**Cavia porcellus Ptgds – Lipocln_cytosolic_FA-bd_dom domain-containing protein**

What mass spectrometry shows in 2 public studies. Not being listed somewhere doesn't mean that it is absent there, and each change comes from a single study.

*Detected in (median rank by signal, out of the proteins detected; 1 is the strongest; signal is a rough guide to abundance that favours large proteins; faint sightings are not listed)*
  cochlea  no. 140 of 1300 (1 study)
  choroid  no. 2500 of 6700 (1 study)
  sclera  no. 2900 of 6100 (1 study)
  retina  no. 4100 of 6600 (1 study)